**Arabidopsis thaliana PFD2 Prefoldin subunit 2**

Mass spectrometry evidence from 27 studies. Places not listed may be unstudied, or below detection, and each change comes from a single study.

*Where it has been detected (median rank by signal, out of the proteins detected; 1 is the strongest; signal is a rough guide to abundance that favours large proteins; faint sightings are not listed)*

- shoot — rank 940 of 6000 (3 studies, 910 to 1700)
- mature pollen — rank 770 of 3700 (1 study)
- root — rank 1400 of 6600 (5 studies, 910 to 2900)
- cultured cells — rank 1200 of 5100 (2 studies, 1100 to 1300)
- leaf — rank 1000 of 3200 (3 studies, 730 to 1700)
- leaf epidermis (Arabidopsis thaliana with Fusarium graminearum) — rank 1400 of 3600 (1 study)
- seed — rank 2100 of 7800 (1 study)
- leaf epidermis — rank 1500 of 3700 (1 study)
- cell suspension culture — rank 1800 of 4800 (1 study)
- seedling — rank 2000 of 5000 (10 studies, middle half 1700 to 2400)
- whole plant — rank 2100 of 4900 (3 studies, 1400 to 2600)

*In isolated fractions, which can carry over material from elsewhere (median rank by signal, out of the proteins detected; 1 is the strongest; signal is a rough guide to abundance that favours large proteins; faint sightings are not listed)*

- cell suspension culture, soluble fraction — rank 700 of 6000 (1 study)

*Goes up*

- nitrogen starvation vs control with nitrogen, in atg5 knockout [Arabidopsis thaliana plants]: 1.6× (n=4)
- nitrogen starvation vs control with nitrogen, in atg7 knockout [Arabidopsis thaliana plants]: 3× (n=4)

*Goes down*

- carbon starvation vs control with carbon, in atg8 nine-gene mutant [Arabidopsis thaliana plants]: 2.8× (n=4)